## Equus caballus Growth factor receptor bound protein 2 (GRB2) [A0A5F5PPE4]

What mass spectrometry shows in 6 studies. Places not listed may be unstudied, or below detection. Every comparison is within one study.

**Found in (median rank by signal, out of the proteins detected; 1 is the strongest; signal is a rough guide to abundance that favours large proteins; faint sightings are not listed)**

• superficial digital flexor tendon; no. 1000 of 4600 (1 study)
• common digital extensor tendon; no. 1000 of 3800 (1 study)
• deep digital flexor tendon; no. 1100 of 3900 (1 study)
• myofibroblasts; no. 1100 of 3200 (1 study)
• left ventricle; no. 1200 of 3600 (2 studies, 1100 to 1400)
• right ventricle; no. 1400 of 4600 (1 study)
• right atrium; no. 1400 of 3900 (2 studies, 1300 to 1500)
• left atrium; no. 1300 of 3100 (3 studies, 1300 to 1600)
• articular cartilage; no. 2000 of 3000 (1 study)